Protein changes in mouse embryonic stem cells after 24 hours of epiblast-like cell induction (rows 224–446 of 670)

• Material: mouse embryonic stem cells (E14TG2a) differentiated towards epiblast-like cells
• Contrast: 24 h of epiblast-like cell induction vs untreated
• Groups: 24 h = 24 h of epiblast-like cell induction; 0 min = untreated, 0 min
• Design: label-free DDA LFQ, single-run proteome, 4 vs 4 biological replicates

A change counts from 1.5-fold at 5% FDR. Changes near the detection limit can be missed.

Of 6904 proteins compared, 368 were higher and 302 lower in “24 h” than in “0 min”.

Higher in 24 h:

| Gene name | Protein name | Fold change | Same direction in | q |
| --- | --- | --- | --- | --- |
| Tomm7 | Mitochondrial import receptor subunit TOM7 homolog | 2.6-fold | 4/4 | 0.01 |
| Phf21a | PHD finger protein 21A | 2.6-fold | 4/4 | 0.05 |
| Pak1 | Serine/threonine-protein kinase PAK 1 | 2.6-fold | 4/4 | 0.0001 |
| Scamp1 | Secretory carrier-associated membrane protein 1 | 2.6-fold | 4/4 | 0.04 |
| Rigi | Antiviral innate immune response receptor RIG-I | 2.6-fold | 4/4 | 0.03 |
| Tns3 | Tensin-3 | 2.6-fold | 4/4 | 2e-05 |
| Ooep | Oocyte-expressed protein homolog | 2.6-fold | 3/3 | 0.02 |
| Sestd1 | SEC14 domain and spectrin repeat-containing protein 1 | 2.6-fold | 4/4 | 0.01 |
| Mkln1 | Muskelin | 2.6-fold | 4/4 | 0.002 |
| Akirin2 | Akirin-2 | 2.6-fold | 4/4 | 0.006 |
| Mymx | Protein myomixer | 2.6-fold | 4/4 | 0.02 |
| Znf462 | Zinc finger protein 462 | 2.6-fold | 4/4 | 2e-05 |
| Zfp978 | Zinc finger protein 978 | 2.6-fold | 4/4 | 0.009 |
| Cdca7 | Cell division cycle-associated protein 7 | 2.6-fold | 4/4 | 0.02 |
| E2f4 | Transcription factor E2F4 | 2.5-fold | 4/4 | 0.0001 |
| Jmjd1c | Probable JmjC domain-containing histone demethylation protein 2C | 2.5-fold | 4/4 | 4e-05 |
| Pdk1 | [Pyruvate dehydrogenase (acetyl-transferring)] kinase isozyme 1, mitochondrial | 2.5-fold | 4/4 | 0.0002 |
| Bend3 | BEN domain-containing protein 3 | 2.5-fold | 4/4 | 0.0004 |
| Stk17b | Serine/threonine-protein kinase 17B | 2.5-fold | 4/4 | 0.02 |
| Plec | Plectin | 2.5-fold | 4/4 | 3e-05 |
| Trim5 | Tripartite motif-containing 5 | 2.5-fold | 4/4 | 0.02 |
| Obsl1 | Obscurin-like protein 1 | 2.5-fold | 4/4 | 0.01 |
| Sqle | Squalene monooxygenase | 2.4-fold | 4/4 | 0.001 |
| Ube2s | Ubiquitin-conjugating enzyme E2 S | 2.4-fold | 4/4 | 4e-05 |
| Shcbp1 | SHC SH2 domain-binding protein 1 | 2.4-fold | 4/4 | 0.01 |
| Klhl8 | Kelch-like protein 8 | 2.4-fold | 4/4 | 0.01 |
| Aurkb | Aurora kinase B | 2.4-fold | 4/4 | 0.0004 |
| Pfkm | ATP-dependent 6-phosphofructokinase, muscle type | 2.4-fold | 4/4 | 0.0006 |
| Znf185 | Zinc finger protein 185 | 2.3-fold | 4/4 | 0.01 |
| Dppa4 | Developmental pluripotency-associated protein 4 | 2.3-fold | 4/4 | 0.0003 |
| Ydjc | Carbohydrate deacetylase | 2.3-fold | 4/4 | 0.004 |
| Rpp25l | Ribonuclease P protein subunit p25-like protein | 2.3-fold | 4/4 | 0.004 |
| Atg2a | Autophagy-related protein 2 homolog A | 2.2-fold | 4/4 | 0.02 |
| Ccne1 | G1/S-specific cyclin-E1 | 2.2-fold | 4/4 | 0.01 |
| Cdh1 | Cadherin-1 | 2.2-fold | 4/4 | 0.02 |
| Palm3 | Paralemmin-3 | 2.2-fold | 4/4 | 0.0003 |
| Hmces | Abasic site processing protein HMCES | 2.2-fold | 4/4 | 0.0007 |
| Hjurp | Holliday junction recognition protein | 2.2-fold | 4/4 | 0.03 |
| Abi2 | Abl interactor 2 | 2.2-fold | 4/4 | 0.005 |
| Tle4 | Transducin-like enhancer protein 4 | 2.2-fold | 4/4 | 2e-05 |
| Cul7 | Cullin-7 | 2.2-fold | 4/4 | 0.002 |
| Qser1 | Glutamine and serine-rich protein 1 | 2.2-fold | 4/4 | 0.005 |
| Zfand5 | AN1-type zinc finger protein 5 | 2.2-fold | 4/4 | 0.01 |
| Trip6 | Thyroid receptor-interacting protein 6 | 2.1-fold | 4/4 | 0.03 |
| Nlrc4 | NLR family CARD domain-containing protein 4 | 2.1-fold | 4/4 | 0.01 |
| Atp5mj | ATP synthase F(0) complex subunit j, mitochondrial | 2.1-fold | 4/4 | 0.04 |
| Dtl | Denticleless protein homolog | 2.1-fold | 4/4 | 0.01 |
| Rnf138 | E3 ubiquitin-protein ligase RNF138 | 2.1-fold | 4/4 | 0.003 |
| Epha2 | Ephrin type-A receptor 2 | 2.1-fold | 4/4 | 3e-05 |
| Rrn3 | RNA polymerase I-specific transcription initiation factor RRN3 | 2.1-fold | 4/4 | 0.002 |
| Klhdc3 | Kelch domain-containing protein 3 | 2.1-fold | 4/4 | 0.03 |
| Scrn1 | Secernin-1 | 2.1-fold | 4/4 | 0.006 |
| Znrd2 | Protein ZNRD2 | 2.1-fold | 4/4 | 9e-05 |
| Pcgf1 | Polycomb group RING finger protein 1 | 2.1-fold | 4/4 | 0.004 |
| Jarid2 | Protein Jumonji | 2.1-fold | 4/4 | 0.0008 |
| Xlr5a | X-linked lymphocyte-regulated 5A | 2.1-fold | 4/4 | 0.01 |
| Aspm | Abnormal spindle-like microcephaly-associated protein homolog | 2.1-fold | 4/4 | 0.03 |
| Tcf25 | Ribosome quality control complex subunit TCF25 | 2.1-fold | 4/4 | 0.001 |
| Exo1 | Exonuclease 1 | 2.1-fold | 4/4 | 0.02 |
| Rrm2 | Ribonucleoside-diphosphate reductase subunit M2 | 2.1-fold | 4/4 | 0.0001 |
| Hmox1 | Heme oxygenase 1 | 2.1-fold | 4/4 | 0.0003 |
| Kpna2 | Importin subunit alpha-1 | 2.1-fold | 4/4 | 6e-05 |
| Parp12 | Protein mono-ADP-ribosyltransferase PARP12 | 2.1-fold | 4/4 | 0.04 |
| Pomp | Proteasome maturation protein | 2.1-fold | 4/4 | 0.0004 |
| Ska1 | SKA complex subunit 1 | 2.1-fold | 4/4 | 0.001 |
| Cox5a | Cytochrome c oxidase subunit 5A, mitochondrial | 2.1-fold | 4/4 | 0.01 |
| Ctnnal1 | Alpha-catulin | 2.1-fold | 4/4 | 0.04 |
| Glul | Glutamine synthetase | 2-fold | 4/4 | 0.0003 |
| Nup62cl | Nucleoporin 62 C-terminal like | 2-fold | 4/4 | 0.01 |
| Bcor | BCL-6 corepressor | 2-fold | 4/4 | 0.03 |
| Ston2 | Stonin-2 | 2-fold | 4/4 | 0.03 |
| Zfp36l2 | mRNA decay activator protein ZFP36L2 | 2-fold | 4/4 | 0.04 |
| Morf4l2 | Mortality factor 4-like protein 2 | 2-fold | 4/4 | 0.001 |
| Dmrtc1c2 | DMRT-like family C1c1 | 2-fold | 3/3 | 0.04 |
| Nudt1 | Oxidized purine nucleoside triphosphate hydrolase | 2-fold | 4/4 | 0.006 |
| Phyhipl | Phytanoyl-CoA hydroxylase-interacting protein-like | 2-fold | 4/4 | 0.05 |
| Fem1b | Protein fem-1 homolog B | 2-fold | 4/4 | 0.04 |
| Msantd2 | Myb/SANT-like DNA-binding domain-containing protein 2 | 2-fold | 4/4 | 0.0007 |
| Dohh | Deoxyhypusine hydroxylase | 2-fold | 4/4 | 0.0001 |
| Lgals3 | Galectin-3 | 2-fold | 4/4 | 0.03 |
| Tax1bp1 | Tax1-binding protein 1 homolog | 2-fold | 4/4 | 0.009 |
| Ube2c | Ubiquitin-conjugating enzyme E2 C | 2-fold | 4/4 | 0.0007 |
| Cdc6 | Cell division control protein 6 homolog | 2-fold | 4/4 | 0.009 |
| Specc1l | Cytospin-A | 2-fold | 4/4 | 0.009 |
| Cchcr1 | Coiled-coil alpha-helical rod protein 1 | 2-fold | 3/3 | 0.05 |
| Marcks | Myristoylated alanine-rich C-kinase substrate | 2-fold | 4/4 | 0.0006 |
| Slc38a4 | Sodium-coupled neutral amino acid transporter 4 | 2-fold | 4/4 | 0.02 |
| Cdca7l | Cell division cycle-associated 7-like protein | 2-fold | 4/4 | 0.03 |
| Cenpm | Centromere protein M | 2-fold | 4/4 | 0.03 |
| Mea1 | Male-enhanced antigen 1 | 2-fold | 4/4 | 0.01 |
| Clk1 | Dual specificity protein kinase CLK1 | 2-fold | 4/4 | 0.02 |
| Usp22 | Ubiquitin carboxyl-terminal hydrolase 22 | 2-fold | 4/4 | 0.02 |
| Chka | Choline kinase alpha | 2-fold | 4/4 | 0.0006 |
| Aurka | Aurora kinase A | 2-fold | 4/4 | 0.006 |
| Depdc7 | DEP domain-containing protein 7 | 1.9-fold | 4/4 | 0.004 |
| Map7d1 | MAP7 domain-containing protein 1 | 1.9-fold | 4/4 | 0.005 |
| Asb6 | Ankyrin repeat and SOCS box protein 6 | 1.9-fold | 4/4 | 0.007 |
| Eno3 | Beta-enolase | 1.9-fold | 4/4 | 0.01 |
| Hells | Lymphocyte-specific helicase | 1.9-fold | 4/4 | 2e-05 |
| Usp1 | Ubiquitin carboxyl-terminal hydrolase 1 | 1.9-fold | 4/4 | 0.007 |
| Morc1 | MORC family CW-type zinc finger protein 1 | 1.9-fold | 4/4 | 0.006 |
| Shroom3 | Protein Shroom3 | 1.9-fold | 4/4 | 0.02 |
| AU018091 | Expressed sequence AU018091 | 1.9-fold | 4/4 | 0.03 |
| Mcl1 | Induced myeloid leukemia cell differentiation protein Mcl-1 homolog | 1.9-fold | 4/4 | 0.002 |
| Isyna1 | Inositol-3-phosphate synthase 1 | 1.9-fold | 4/4 | 0.0001 |
| Anxa1 | Annexin A1 | 1.9-fold | 4/4 | 0.002 |
| Pias1 | E3 SUMO-protein ligase PIAS1 | 1.9-fold | 4/4 | 0.03 |
| Sumo3 | Small ubiquitin-related modifier | 1.9-fold | 4/4 | 0.04 |
| Lire1 | LINE-1 retrotransposable element ORF1 protein | 1.9-fold | 4/4 | 0.01 |
| Six4 | Homeobox protein SIX4 | 1.9-fold | 4/4 | 0.006 |
| Dcaf15 | DDB1- and CUL4-associated factor 15 | 1.9-fold | 4/4 | 0.01 |

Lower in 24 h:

| Gene name | Protein | Fold change | Same direction in | q |
| --- | --- | --- | --- | --- |
| Ca13 | Carbonic anhydrase 13 | 2.1-fold | 4/4 | 0.03 |
| Dsg2 | Desmoglein-2 | 2.1-fold | 4/4 | 0.009 |
| Iqgap2 | Ras GTPase-activating-like protein IQGAP2 | 2.1-fold | 4/4 | 0.006 |
| Acot13 | Acyl-coenzyme A thioesterase 13 | 2.1-fold | 4/4 | 0.01 |
| Brf2 | Transcription factor IIIB 50 kDa subunit | 2-fold | 3/3 | 0.03 |
| Slc12a7 | Solute carrier family 12 member 7 | 2-fold | 4/4 | 0.0001 |
| Susd2 | Sushi domain-containing protein 2 | 2-fold | 4/4 | 0.01 |
| Snrnp35 | U11/U12 small nuclear ribonucleoprotein 35 kDa protein | 2-fold | 4/4 | 0.002 |
| Lrba | Lipopolysaccharide-responsive and beige-like anchor protein | 2-fold | 4/4 | 0.003 |
| Sfmbt1 | Scm-like with four MBT domains protein 1 | 2-fold | 4/4 | 0.02 |
| Map2k6 | Dual specificity mitogen-activated protein kinase kinase 6 | 2-fold | 4/4 | 0.006 |
| Nt5dc3 | 5'-nucleotidase domain-containing protein 3 | 2-fold | 4/4 | 0.008 |
| Kdm4a | Lysine-specific demethylase 4A | 2-fold | 3/3 | 0.006 |
| Bdh1 | D-beta-hydroxybutyrate dehydrogenase, mitochondrial | 2-fold | 4/4 | 3e-05 |
| Lima1 | LIM domain and actin-binding protein 1 | 2-fold | 4/4 | 4e-05 |
| Ocrl | Inositol polyphosphate 5-phosphatase OCRL | 2-fold | 4/4 | 0.02 |
| Baz2b | Bromodomain adjacent to zinc finger domain protein 2B | 2-fold | 4/4 | 0.04 |
| Sfxn2 | Sideroflexin-2 | 2-fold | 4/4 | 0.003 |
| Renbp | N-acylglucosamine 2-epimerase | 2-fold | 4/4 | 0.0003 |
| Pla2g15 | Lysosomal phospholipase A and acyltransferase | 2-fold | 4/4 | 0.01 |
| Capn1 | Calpain-1 catalytic subunit | 1.9-fold | 4/4 | 0.003 |
| Adat2 | tRNA-specific adenosine deaminase 2 | 1.9-fold | 4/4 | 0.002 |
| Nceh1 | Neutral cholesterol ester hydrolase 1 | 1.9-fold | 4/4 | 0.001 |
| Ephb4 | Ephrin type-B receptor 4 | 1.9-fold | 4/4 | 0.01 |
| Lpcat3 | Lysophospholipid acyltransferase 5 | 1.9-fold | 4/4 | 0.01 |
| Npl | N-acetylneuraminate lyase | 1.9-fold | 4/4 | 0.02 |
| Tcirg1 | V-type proton ATPase subunit a | 1.9-fold | 4/4 | 0.01 |
| Alg13 | UDP-N-acetylglucosamine transferase subunit ALG13 | 1.9-fold | 4/4 | 8e-05 |
| Tpp1 | Tripeptidyl-peptidase 1 | 1.9-fold | 4/4 | 0.01 |
| Sorl1 | Sortilin-related receptor | 1.9-fold | 4/4 | 0.009 |
| Macroh2a1 | Core histone macro-H2A.1 | 1.9-fold | 4/4 | 0.004 |
| Alpl | Alkaline phosphatase, tissue-nonspecific isozyme | 1.9-fold | 4/4 | 0.0002 |
| Erf | ETS domain-containing transcription factor ERF | 1.9-fold | 4/4 | 0.04 |
| Ticrr | Treslin | 1.9-fold | 4/4 | 0.006 |
| Clybl | Citramalyl-CoA lyase, mitochondrial | 1.9-fold | 4/4 | 0.004 |
| Pck2 | Phosphoenolpyruvate carboxykinase [GTP], mitochondrial | 1.9-fold | 4/4 | 0.02 |
| Apbb2 | Amyloid beta precursor protein binding family B member 2 | 1.9-fold | 3/3 | 0.01 |
| Bak1 | Bcl-2 homologous antagonist/killer | 1.9-fold | 4/4 | 0.002 |
| Galnt2 | Polypeptide N-acetylgalactosaminyltransferase 2 | 1.9-fold | 4/4 | 0.002 |
| Pars2 | Probable proline--tRNA ligase, mitochondrial | 1.9-fold | 4/4 | 0.03 |
| Pgpep1 | Pyroglutamyl-peptidase 1 | 1.9-fold | 4/4 | 0.04 |
| Nfatc2ip | NFATC2-interacting protein | 1.9-fold | 4/4 | 0.001 |
| Fblim1 | Filamin-binding LIM protein 1 | 1.9-fold | 4/4 | 0.001 |
| Coq8b | Atypical kinase COQ8B, mitochondrial | 1.9-fold | 4/4 | 0.01 |
| Acox3 | Peroxisomal acyl-coenzyme A oxidase 3 | 1.9-fold | 4/4 | 0.0009 |
| Elmo2 | Engulfment and cell motility protein 2 | 1.9-fold | 4/4 | 0.009 |
| Rab38 | Ras-related protein Rab-38 | 1.9-fold | 3/3 | 0.02 |
| Zbtb44 | Zinc finger and BTB domain-containing protein 44 | 1.9-fold | 4/4 | 0.003 |
| Ehhadh | Peroxisomal bifunctional enzyme | 1.9-fold | 4/4 | 0.003 |
| Ndrg3 | Protein NDRG3 | 1.9-fold | 4/4 | 0.03 |
| Tuba1c | Tubulin alpha-1C chain | 1.9-fold | 4/4 | 0.03 |
| Gca | Grancalcin | 1.8-fold | 4/4 | 0.03 |
| Igf2r | Cation-independent mannose-6-phosphate receptor | 1.8-fold | 4/4 | 0.02 |
| Gna13 | Guanine nucleotide-binding protein subunit alpha-13 | 1.8-fold | 4/4 | 7e-05 |
| Lap3 | Cytosol aminopeptidase | 1.8-fold | 4/4 | 2e-05 |
| Tfeb | Transcription factor EB | 1.8-fold | 4/4 | 0.03 |
| Galnt1 | Polypeptide N-acetylgalactosaminyltransferase 1 | 1.8-fold | 4/4 | 0.01 |
| Plxnb2 | Plexin-B2 | 1.8-fold | 4/4 | 0.003 |
| Tamm41 | Phosphatidate cytidylyltransferase, mitochondrial | 1.8-fold | 4/4 | 0.005 |
| Casp7 | Caspase-7 | 1.8-fold | 4/4 | 0.01 |
| Papss1 | Bifunctional 3'-phosphoadenosine 5'-phosphosulfate synthase 1 | 1.8-fold | 4/4 | 0.02 |
| Kat6b | Histone acetyltransferase KAT6B | 1.8-fold | 4/4 | 0.002 |
| Ciz1 | CDKN1A interacting zinc finger protein 1 | 1.8-fold | 2/2 | 0.04 |
| Ppic | Peptidyl-prolyl cis-trans isomerase C | 1.8-fold | 4/4 | 0.002 |
| Pgk2 | Phosphoglycerate kinase 2 | 1.8-fold | 4/4 | 0.02 |
| Ckb | Creatine kinase B-type | 1.8-fold | 4/4 | 0.0003 |
| Dpysl5 | Dihydropyrimidinase-related protein 5 | 1.8-fold | 3/3 | 0.04 |
| Asah1 | Acid ceramidase | 1.8-fold | 4/4 | 0.01 |
| Ostf1 | Osteoclast-stimulating factor 1 | 1.8-fold | 4/4 | 0.002 |
| Rcn1 | Reticulocalbin-1 | 1.8-fold | 4/4 | 0.0002 |
| Atp6ap1 | V-type proton ATPase subunit S1 | 1.8-fold | 4/4 | 0.004 |
| Gba1 | Lysosomal acid glucosylceramidase | 1.8-fold | 4/4 | 0.01 |
| Ephx2 | Bifunctional epoxide hydrolase 2 | 1.8-fold | 4/4 | 0.002 |
| Plbd2 | Putative phospholipase B-like 2 | 1.8-fold | 4/4 | 0.007 |
| Aldh18a1 | Delta-1-pyrroline-5-carboxylate synthase | 1.8-fold | 4/4 | 0.0002 |
| Chek2 | Serine/threonine-protein kinase Chk2 | 1.7-fold | 4/4 | 0.02 |
| Atp6ap2 | Renin receptor | 1.7-fold | 4/4 | 0.01 |
| Ephx1 | Epoxide hydrolase 1 | 1.7-fold | 4/4 | 0.03 |
| Rpp25 | Ribonuclease P protein subunit p25 | 1.7-fold | 4/4 | 0.003 |
| Tm9sf3 | Transmembrane 9 superfamily member 3 | 1.7-fold | 4/4 | 0.02 |
| Ly75 | Lymphocyte antigen 75 | 1.7-fold | 4/4 | 0.05 |
| Nagk | N-acetyl-D-glucosamine kinase | 1.7-fold | 4/4 | 0.04 |
| Pdia5 | Protein disulfide-isomerase A5 | 1.7-fold | 4/4 | 0.001 |
| Gm14295 | Novel KRAB box and zinc finger, C2H2 type domain containing protein | 1.7-fold | 4/4 | 0.03 |
| Tfrc | Transferrin receptor protein 1 | 1.7-fold | 4/4 | 8e-05 |
| Cryz | Quinone oxidoreductase | 1.7-fold | 4/4 | 0.0004 |
| Ctsb | Cathepsin B | 1.7-fold | 4/4 | 0.002 |
| Atad2b | ATPase family, AAA domain containing 2B | 1.7-fold | 4/4 | 0.0002 |
| Prrc2b | Proline-rich coiled-coil 2B | 1.7-fold | 4/4 | 0.0002 |
| Cbr4 | 3-oxoacyl-[acyl-carrier-protein] reductase | 1.7-fold | 4/4 | 0.02 |
| Epha4 | Ephrin type-A receptor 4 | 1.7-fold | 4/4 | 0.01 |
| Prxl2a | Peroxiredoxin-like 2A | 1.7-fold | 4/4 | 0.01 |
| Agk | Acylglycerol kinase, mitochondrial | 1.7-fold | 4/4 | 0.0009 |
| Wdr91 | WD repeat-containing protein 91 | 1.7-fold | 3/3 | 0.03 |
| Ass1 | Argininosuccinate synthase | 1.7-fold | 4/4 | 0.0006 |
| Zc3hav1 | Zinc finger CCCH-type antiviral protein 1 | 1.7-fold | 4/4 | 0.001 |
| Nsun4 | 5-cytosine rRNA methyltransferase NSUN4 | 1.7-fold | 4/4 | 0.02 |
| Gcat | 2-amino-3-ketobutyrate coenzyme A ligase, mitochondrial | 1.7-fold | 4/4 | 0.0003 |
| Dock1 | Dedicator of cytokinesis protein 1 | 1.7-fold | 4/4 | 0.002 |
| S100a13 | Protein S100-A13 | 1.7-fold | 4/4 | 0.008 |
| Add3 | Gamma-adducin | 1.7-fold | 4/4 | 0.02 |
| Plekhg3 | Pleckstrin homology domain-containing family G member 3 | 1.7-fold | 4/4 | 0.03 |
| Sap25 | Histone deacetylase complex subunit SAP25 | 1.7-fold | 4/4 | 0.05 |
| Plcg2 | 1-phosphatidylinositol 4,5-bisphosphate phosphodiesterase gamma-2 | 1.7-fold | 4/4 | 0.002 |
| Gpt2 | Alanine aminotransferase 2 | 1.7-fold | 4/4 | 0.009 |
| Ddah2 | Putative hydrolase DDAH2 | 1.7-fold | 4/4 | 0.002 |
| Ptms | Parathymosin | 1.7-fold | 4/4 | 0.02 |
| Dpysl2 | Dihydropyrimidinase-related protein 2 | 1.7-fold | 4/4 | 0.002 |
| Decr1 | 2,4-dienoyl-CoA reductase [(3E)-enoyl-CoA-producing], mitochondrial | 1.7-fold | 4/4 | 0.03 |
| Ptcd1 | Pentatricopeptide repeat-containing protein 1, mitochondrial | 1.7-fold | 4/4 | 0.007 |
| Alkbh5 | RNA demethylase ALKBH5 | 1.7-fold | 4/4 | 0.002 |
| Mtarc2 | Mitochondrial amidoxime reducing component 2 | 1.7-fold | 4/4 | 0.002 |